gpx-2 (Glutathione peroxidase 2), Caenorhabditis elegans

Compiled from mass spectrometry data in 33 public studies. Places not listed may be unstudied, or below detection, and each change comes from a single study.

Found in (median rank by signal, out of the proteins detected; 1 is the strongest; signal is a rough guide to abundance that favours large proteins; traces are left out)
* dauer larva [no. 230 of 3100 (1 study)]
* gravid adult [no. 420 of 3400 (1 study)]
* whole body [no. 560 of 4900 (8 studies, middle half 510 to 680)]
* larva [no. 470 of 3300 (1 study)]
* young adult [no. 570 of 4900 (3 studies, 550 to 910)]
* L4 larva [no. 520 of 3800 (2 studies, 370 to 660)]
* whole organism [no. 540 of 4100 (6 studies, 350 to 1300)]
* adult worm [no. 430 of 2100 (1 study)]
* gonad [no. 590 of 2500 (1 study)]
* intestine [no. 660 of 2100 (1 study)]
* whole animal [no. 1100 of 4700 (4 studies, 350 to 1600)]
* embryo [no. 710 of 1900 (1 study)]
* germline [no. 480 of 720 (1 study)]
* whole worm [no. 880 of 1400 (1 study)]

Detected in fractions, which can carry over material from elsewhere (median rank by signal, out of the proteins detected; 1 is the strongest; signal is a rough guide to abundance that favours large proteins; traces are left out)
* whole-animal lysate, soluble fraction [no. 350 of 4000 (1 study)]
* larva, soluble fraction [no. 230 of 790 (1 study)]
* L4 larva, mitochondria [no. 710 of 5900 (1 study)]
* whole-animal lysate, insoluble fraction [no. 590 of 2700 (1 study)]
* whole animal, insoluble fraction [no. 720 of 3900 (1 study)]

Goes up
* daf-2(e1370) vs wild type, both at day 15 of adulthood, in whole adult C. elegans worms: 1.8x (n=4)

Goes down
* L3 larvae (exiting dauer) vs dauer larvae, in whole daf-2(e1370) mutant Caenorhabditis elegans larvae: 2.6x (n=3)
* added Hsp16.2 vs no added chaperone, in insoluble fraction of lysate from non-synchronized hsp-17 deletion Caenorhabditis elegans heated at 37 °C: 1.5x (n=4)
* added Sip1 vs no added chaperone, in insoluble fraction of lysate from non-synchronized hsp-17 deletion Caenorhabditis elegans heated at 37 °C: 2.4x (n=4)

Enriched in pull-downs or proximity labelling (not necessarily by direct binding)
* TurboID::NPP-14 pull-down vs TurboID::PIE-1 3'UTR control, in TurboID proximity-labelling pull-downs from adult Caenorhabditis elegans: 2.1x (n=3)

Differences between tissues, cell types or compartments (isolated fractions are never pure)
* gonad vs intestine, tissue pooled from five worms, in Caenorhabditis elegans: 1.5x lower (n=4)